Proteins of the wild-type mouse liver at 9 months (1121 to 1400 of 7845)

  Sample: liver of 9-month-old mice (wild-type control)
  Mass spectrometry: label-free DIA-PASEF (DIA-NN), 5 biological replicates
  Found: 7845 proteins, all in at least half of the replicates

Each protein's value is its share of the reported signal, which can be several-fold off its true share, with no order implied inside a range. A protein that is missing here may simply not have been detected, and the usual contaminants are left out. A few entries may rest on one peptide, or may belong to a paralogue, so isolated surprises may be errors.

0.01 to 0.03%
symbol	accession	protein_name
Abca6	Q8K441	ATP-binding cassette sub-family A member 6
Abcb4	P21440	Phosphatidylcholine translocator ABCB4
Abcb7	Q61102	Iron-sulfur clusters transporter ABCB7, mitochondrial
Abcb9	Q9JJ59	ABC-type oligopeptide transporter ABCB9
Abcf1	Q6P542	ATP-binding cassette sub-family F member 1
Acin1	Q9JIX8	Apoptotic chromatin condensation inducer in the nucleus
Acot4	Q8BWN8	Peroxisomal succinyl-coenzyme A thioesterase
Adhfe1	Q8R0N6	Hydroxyacid-oxoacid transhydrogenase, mitochondrial
Afmid	Q8K4H1	Kynurenine formamidase
Agpat2	Q8K3K7	1-acyl-sn-glycerol-3-phosphate acyltransferase beta
Ahsa1	Q8BK64	Activator of 90 kDa heat shock protein ATPase homolog 1
Ahsg	P29699	Alpha-2-HS-glycoprotein
Amt	Q8CFA2	Aminomethyltransferase, mitochondrial
Anxa11	P97384	Annexin A11
Ap1b1	O35643	AP-1 complex subunit beta-1
Ap1g1	P22892	AP-1 complex subunit gamma-1
Ap1m1	P35585	AP-1 complex subunit mu-1
Ap2a1	P17426	AP-2 complex subunit alpha-1
Apex1	P28352	DNA repair nuclease/redox regulator APEX1
Apmap	Q9D7N9	Adipocyte plasma membrane-associated protein
Apoa5	Q8C7G5	Apolipoprotein A-V
Arf4	P61750	ADP-ribosylation factor 4
Asph	Q8BSY0	Aspartyl/asparaginyl beta-hydroxylase
Atl2	Q6PA06	Atlastin-2
Atox1	O08997	Copper transport protein ATOX1
Atp13a1	Q9EPE9	Endoplasmic reticulum transmembrane helix translocase
Atp6v1b2	P62814	V-type proton ATPase subunit B, brain isoform
Blmh	Q8R016	Bleomycin hydrolase
Ca1	P13634	Carbonic anhydrase 1
Cad	B2RQC6	Multifunctional protein CAD
Capn1	O35350	Calpain-1 catalytic subunit
Caprin1	Q60865	Caprin-1
Capza2	P47754	F-actin-capping protein subunit alpha-2
Carhsp1	Q9CR86	Calcium-regulated heat stable protein 1
Cbr4	Q91VT4	3-oxoacyl-[acyl-carrier-protein] reductase
Cd36	Q08857	Platelet glycoprotein 4
Cers2	Q924Z4	Ceramide synthase 2
Ces2g	E9PV38	Carboxylic ester hydrolase
Ces3b	Q8VCU1	Carboxylesterase 3B
Cfh	P06909	Complement factor H
Clint1	Q99KN9	Clathrin interactor 1
Col14a1	Q80X19	Collagen alpha-1(XIV) chain
Col18a1	P39061	Collagen alpha-1(XVIII) chain
Cope	O89079	Coatomer subunit epsilon
Coro1b	Q9WUM3	Coronin-1B
Cpne3	Q8BT60	Copine-3
Crat	P47934	Carnitine O-acetyltransferase
Creg1	O88668	Protein CREG1
Cryl1	Q99KP3	Lambda-crystallin homolog
Ctsa	P16675	Lysosomal protective protein
Ctsh	P49935	Pro-cathepsin H
Cul1	Q9WTX6	Cullin-1
Cul4a	Q3TCH7	Cullin-4A
Cyfip1	Q7TMB8	Cytoplasmic FMR1-interacting protein 1
Cyp3a25	O09158	Cytochrome P450 3A25
Cyp4a10	O88833	Cytochrome P450 4A10
Cyp4b1	Q64462	Cytochrome P450 4B1
Cyp51a1	Q8K0C4	Lanosterol 14-alpha demethylase
Dctn2	Q99KJ8	Dynactin subunit 2
Ddi2	A2ADY9	Protein DDI1 homolog 2
Des	P31001	Desmin
Dhrs7	Q9CXR1	Dehydrogenase/reductase SDR family member 7
Dnaja2	Q9QYJ0	DnaJ homolog subfamily A member 2
Dnaja3	Q99M87	DnaJ homolog subfamily A member 3, mitochondrial
Dnajb11	Q99KV1	DnaJ homolog subfamily B member 11
Dnajc11	Q5U458	DnaJ homolog subfamily C member 11
Dynll2	Q9D0M5	Dynein light chain 2, cytoplasmic
Ebp	P70245	3-beta-hydroxysteroid-Delta(8),Delta(7)-isomerase
Eftud2	O08810	116 kDa U5 small nuclear ribonucleoprotein component
Eif2s2	Q99L45	Eukaryotic translation initiation factor 2 subunit 2
Eif3f	Q9DCH4	Eukaryotic translation initiation factor 3 subunit F
Eif3i	Q9QZD9	Eukaryotic translation initiation factor 3 subunit I
Eif4a2	P10630	Eukaryotic initiation factor 4A-II
Eif4e	P63073	Eukaryotic translation initiation factor 4E
Eif4g2	Q62448	Eukaryotic translation initiation factor 4 gamma 2
Eif5b	Q05D44	Eukaryotic translation initiation factor 5B
Elovl5	Q8BHI7	Very long chain fatty acid elongase 5
Emc1	Q8C7X2	ER membrane protein complex subunit 1
Epb41	P48193	Protein 4.1
Esyt1	Q3U7R1	Extended synaptotagmin-1
Etf1	Q8BWY3	Eukaryotic peptide chain release factor subunit 1
Fads1	Q920L1	Acyl-CoA (8-3)-desaturase
Fads2	Q9Z0R9	Acyl-CoA 6-desaturase
Fahd1	Q8R0F8	Oxaloacetate tautomerase FAHD1, mitochondrial
Fahd2a	Q3TC72	Oxaloacetate tautomerase Fahd2a, mitochondrial
Fau	P62862	Ubiquitin-like FUBI-ribosomal protein eS30 fusion protein
Fbl	P35550	rRNA 2'-O-methyltransferase fibrillarin
Fdxr	Q61578	NADPH:adrenodoxin oxidoreductase, mitochondrial
Fermt2	Q8CIB5	Fermitin family homolog 2
Fkbp5	Q64378	Peptidyl-prolyl cis-trans isomerase FKBP5
Flad1	Q8R123	FAD synthase
Fus	P56959	RNA-binding protein FUS
Gchfr	P99025	GTP cyclohydrolase 1 feedback regulatory protein
Gdi1	P50396	Rab GDP dissociation inhibitor alpha
Gimap4	Q99JY3	GTPase IMAP family member 4
Glrx3	Q9CQM9	Glutaredoxin-3
Gnb2	P62880	Guanine nucleotide-binding protein G(I)/G(S)/G(T) subunit beta-2
Golgb1	B2RWW2	Golgb1 protein
Gpd1l	Q3ULJ0	Glycerol-3-phosphate dehydrogenase 1-like protein
Gsr	P47791	Glutathione reductase, mitochondrial
Hnrnpf	Q9Z2X1	Heterogeneous nuclear ribonucleoprotein F
Hnrnpul2	Q00PI9	Heterogeneous nuclear ribonucleoprotein U-like protein 2
Hrg	Q9ESB3	Histidine-rich glycoprotein
Hsd3b7	Q9EQC1	3 beta-hydroxysteroid dehydrogenase type 7
Hsph1	Q61699	Heat shock protein 105 kDa
Huwe1	Q7TMY8	E3 ubiquitin-protein ligase HUWE1
Idh3b	Q91VA7	Isocitrate dehydrogenase [NAD] subunit, mitochondrial
Ighg3	A0A1Y7VJN6	Immunoglobulin heavy constant gamma 3
Igkv10-96	A1A540	Igk protein
Impa1	O55023	Inositol monophosphatase 1
Inhca	Q9DBD0	Inhibitor of carbonic anhydrase
Irgm1	Q60766	Immunity-related GTPase family M protein 1
Itih2	Q61703	Inter-alpha-trypsin inhibitor heavy chain H2
Itih4	A6X935	Inter alpha-trypsin inhibitor, heavy chain 4
Larp1	Q6ZQ58	La-related protein 1
Lima1	Q9ERG0	LIM domain and actin-binding protein 1
Man2b1	O09159	Lysosomal alpha-mannosidase
Manf	Q9CXI5	Mesencephalic astrocyte-derived neurotrophic factor
Maoa	Q64133	Amine oxidase [flavin-containing] A
Mapk1	P63085	Mitogen-activated protein kinase 1
Mecr	Q9DCS3	Enoyl-[acyl-carrier-protein] reductase, mitochondrial
Mri1	Q9CQT1	Methylthioribose-1-phosphate isomerase
Mrps34	Q9JIK9	Small ribosomal subunit protein mS34
Mt-Cyb	P00158	Cytochrome b
Mtpn	P62774	Myotrophin
Mtx2	O88441	Metaxin-2
Mup18/Mup6/Mup11	A2BIM8	Major urinary protein 18
Myo18a	Q9JMH9	Unconventional myosin-XVIIIa
Naxd	Q9CZ42	ATP-dependent (S)-NAD(P)H-hydrate dehydratase
Naxe	Q8K4Z3	NAD(P)H-hydrate epimerase
Ndufa5	Q9CPP6	NADH dehydrogenase [ubiquinone] 1 alpha subcomplex subunit 5
Ndufb9	Q9CQJ8	NADH dehydrogenase [ubiquinone] 1 beta subcomplex subunit 9
Nt5c	Q9JM14	5'(3')-deoxyribonucleotidase, cytosolic type
Nudt12	Q9DCN1	NAD-capped RNA hydrolase NUDT12
Numa1	E9Q7G0	Nuclear mitotic apparatus protein 1
Nup85	Q8R480	Nuclear pore complex protein Nup85
Otub1	Q7TQI3	Ubiquitin thioesterase OTUB1
Pacsin2	Q9WVE8	Protein kinase C and casein kinase substrate in neurons protein 2
Pals2	Q9JLB0	Protein PALS2
Pdlim5	Q8CI51	PDZ and LIM domain protein 5
Pdxk	Q8K183	Pyridoxal kinase
Pex14	Q9R0A0	Peroxisomal membrane protein PEX14
Pex5	O09012	Peroxisomal targeting signal 1 receptor
Pfkm	P47857	ATP-dependent 6-phosphofructokinase, muscle type
Picalm	Q7M6Y3	Phosphatidylinositol-binding clathrin assembly protein
Pigr	O70570	Polymeric immunoglobulin receptor
Plaa	P27612	Phospholipase A-2-activating protein
Plin3	Q9DBG5	Perilipin-3
Poldip2	Q91VA6	Polymerase delta-interacting protein 2
Pon3	Q62087	Serum paraoxonase/lactonase 3
Ppp2ca	P63330	Serine/threonine-protein phosphatase 2A catalytic subunit alpha isoform
Preb	Q9WUQ2	Guanine nucleotide-exchange factor SEC12
Prelp	Q9JK53	Prolargin
Prodh2	Q8VCZ9	Hydroxyproline dehydrogenase
Prps1	Q9D7G0	Ribose-phosphate pyrophosphokinase 1
Psmb3	Q9R1P1	Proteasome subunit beta type-3
Psmb4	P99026	Proteasome subunit beta type-4
Psmb6	Q60692	Proteasome subunit beta type-6
Ptpn11	P35235	Tyrosine-protein phosphatase non-receptor type 11
Ptpn6	P29351	Tyrosine-protein phosphatase non-receptor type 6
Pycr3	Q9DCC4	Pyrroline-5-carboxylate reductase 3
Rab2a	P53994	Ras-related protein Rab-2A
Rac1	P63001	Ras-related C3 botulinum toxin substrate 1
Ranbp2	Q9ERU9	E3 SUMO-protein ligase RanBP2
Rap1b	Q99JI6	Ras-related protein Rap-1b
Rbbp7	Q60973	Histone-binding protein RBBP7
Retsat	Q64FW2	All-trans-retinol 13,14-reductase
Rmdn1	Q9DCV4	Regulator of microtubule dynamics protein 1
Rmdn2	Q8BSE0	Regulator of microtubule dynamics protein 2
Rpl32	P62911	Large ribosomal subunit protein eL32
Rpl36	P47964	Large ribosomal subunit protein eL36
Rps27l	Q6ZWY3	Small ribosomal subunit protein eS27-like
Samhd1	Q60710	Deoxynucleoside triphosphate triphosphohydrolase SAMHD1
Scly	Q9JLI6	Selenocysteine lyase
Sdhc	Q9CZB0	Succinate dehydrogenase cytochrome b560 subunit, mitochondrial
Sec13	Q9D1M0	Protein SEC13 homolog
Sec22b	O08547	Vesicle-trafficking protein SEC22b
Sec61b	Q9CQS8	Protein transport protein Sec61 subunit beta
Septin7	O55131	Septin-7
Serpina1b	P22599	Alpha-1-antitrypsin 1-2
Serpinb1a	Q9D154	Leukocyte elastase inhibitor A
Sf3b2	Q3UJB0	Splicing factor 3B subunit 2
Sf3b3	Q921M3	Splicing factor 3B subunit 3
Sgpl1	Q8R0X7	Sphingosine-1-phosphate lyase 1
Sh3bgrl	Q9JJU8	Adapter Sh3bgrl
Skp1	Q9WTX5	S-phase kinase-associated protein 1
Slc25a12	Q8BH59	Electrogenic aspartate/glutamate antiporter SLC25A12, mitochondrial
Slc37a4	A0A1L1SUI3	Solute carrier family 37 (glucose-6-phosphate transporter), member 4
Sntb1	Q99L88	Beta-1-syntrophin
Snx5	Q9D8U8	Sorting nexin-5
Sorbs2	Q3UTJ2	Sorbin and SH3 domain-containing protein 2
Spag9	Q58A65	C-Jun-amino-terminal kinase-interacting protein 4
Speg	Q62407	Striated muscle-specific serine/threonine-protein kinase
Srp68	Q8BMA6	Signal recognition particle subunit SRP68
Steap4	Q923B6	Metalloreductase STEAP4
Surf4	Q64310	Surfeit locus protein 4
Svil	Q8K4L3	Supervillin
Tardbp	Q921F2	TAR DNA-binding protein 43
Tbca	P48428	Tubulin-specific chaperone A
Tbcel	Q8C5W3	Tubulin-specific chaperone cofactor E-like protein
Thrap3	Q569Z6	Thyroid hormone receptor-associated protein 3
Tln2	Q71LX4	Talin-2
Tmpo	Q61029	Lamina-associated polypeptide 2, isoforms beta/delta/epsilon/gamma
Tomm70	Q9CZW5	Mitochondrial import receptor subunit TOM70
Top2b	Q64511	DNA topoisomerase 2-beta
Trim28	Q62318	Transcription intermediary factor 1-beta
Ttn	A2ASS6	Titin
Txndc17	Q9CQM5	Thioredoxin domain-containing protein 17
Ubqln1	Q8R317	Ubiquilin-1
Uchl3	Q9JKB1	Ubiquitin carboxyl-terminal hydrolase isozyme L3
Ufl1	Q8CCJ3	E3 UFM1-protein ligase 1
Umps	P13439	Uridine 5'-monophosphate synthase
Uqcrh	P99028	Cytochrome b-c1 complex subunit 6, mitochondrial
Urad	Q283N4	2-oxo-4-hydroxy-4-carboxy-5-ureidoimidazoline decarboxylase
Usp14	Q9JMA1	Ubiquitin carboxyl-terminal hydrolase 14
Vps26a	P40336	Vacuolar protein sorting-associated protein 26A
Vps29	Q9QZ88	Vacuolar protein sorting-associated protein 29
Vtn	P29788	Vitronectin
Xpo1	Q6P5F9	Exportin-1
Ybx1	P62960	Y-box-binding protein 1
Ywhaq	P68254	14-3-3 protein theta

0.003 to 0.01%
gene	protein_id	protein_name
Acot1	O55137	Acyl-coenzyme A thioesterase 1
Afdn	Q9QZQ1	Afadin
Ap2s1	P62743	AP-2 complex subunit sigma
Apoh	Q01339	Beta-2-glycoprotein 1
Arf6	P62331	ADP-ribosylation factor 6
Arpc1a	Q9R0Q6	Actin-related protein 2/3 complex subunit 1A
Atad1	Q9D5T0	Outer mitochondrial transmembrane helix translocase
Ces2c	Q91WG0	Acylcarnitine hydrolase
Chchd3	Q9CRB9	MICOS complex subunit Mic19
Clybl	Q8R4N0	Citramalyl-CoA lyase, mitochondrial
Cmas	Q99KK2	N-acylneuraminate cytidylyltransferase
Col4a2	P08122	Collagen alpha-2(IV) chain
Cops2	P61202	COP9 signalosome complex subunit 2
Ddx17	Q501J6	Probable ATP-dependent RNA helicase DDX17
Ddx6	P54823	Probable ATP-dependent RNA helicase DDX6
Eps8l2	Q99K30	Epidermal growth factor receptor kinase substrate 8-like protein 2
Fabp4	P04117	Fatty acid-binding protein, adipocyte
G3bp2	P97379	Ras GTPase-activating protein-binding protein 2
Gfer	P56213	FAD-linked sulfhydryl oxidase ALR
Gmppb	Q8BTZ7	Mannose-1-phosphate guanylyltransferase catalytic subunit beta
Gstm3	P19639	Glutathione S-transferase Mu 3
Hprt1	P00493	Hypoxanthine-guanine phosphoribosyltransferase
Hsd17b6	Q9R092	17-beta-hydroxysteroid dehydrogenase type 6
Hykk	Q5U5V2	Hydroxylysine kinase
Igh	Q58E56	Igh protein
Ipo5	Q8BKC5	Importin-5
Kif5b	Q61768	Kinesin-1 heavy chain
Lpcat3	Q91V01	Lysophospholipid acyltransferase 5
Man1a1	P45700	Mannosyl-oligosaccharide 1,2-alpha-mannosidase IA
Mtatp8	P03930	ATP synthase F(0) complex subunit 8
Naa15	Q80UM3	N-alpha-acetyltransferase 15, NatA auxiliary subunit
Napa	Q9DB05	Alpha-soluble NSF attachment protein
Ncln	Q8VCM8	BOS complex subunit NCLN
Nfs1	Q9Z1J3	Cysteine desulfurase
Nsdhl	Q9R1J0	Sterol-4-alpha-carboxylate 3-dehydrogenase, decarboxylating
Pctp	P53808	Phosphatidylcholine transfer protein
Pex11a	Q9Z211	Peroxisomal membrane protein 11A
Phyhd1	Q9DB26	Phytanoyl-CoA dioxygenase domain-containing protein 1
Ppp1r7	Q3UM45	Protein phosphatase 1 regulatory subunit 7
Ppp6r3	Q922D4	Serine/threonine-protein phosphatase 6 regulatory subunit 3
Psma2	P49722	Proteasome subunit alpha type-2
Pura	P42669	Transcriptional activator protein Pur-alpha
Rab5b	P61021	Ras-related protein Rab-5B
Rps24	P62849	Small ribosomal subunit protein eS24
S100a13	P97352	Protein S100-A13
Scarb2	O35114	Lysosome membrane protein 2
Sdhd	Q9CXV1	Succinate dehydrogenase [ubiquinone] cytochrome b small subunit, mitochondrial
Sepsecs	Q6P6M7	O-phosphoseryl-tRNA(Sec) selenium transferase
Slc26a1	P58735	Sulfate anion transporter 1
Sorbs1	Q62417	Sorbin and SH3 domain-containing protein 1
Sri	Q6P069	Sorcin
Srp72	F8VQC1	Signal recognition particle subunit SRP72
Srsf5	O35326	Serine/arginine-rich splicing factor 5
Ssb	P32067	Lupus La protein homolog
Strap	Q9Z1Z2	Serine-threonine kinase receptor-associated protein
Tmed9	Q99KF1	Transmembrane emp24 domain-containing protein 9
Tnks1bp1	P58871	182 kDa tankyrase-1-binding protein
Usp24	B1AY13	Ubiquitin carboxyl-terminal hydrolase 24
Zzef1	Q5SSH7	Zinc finger ZZ-type and EF-hand domain-containing protein 1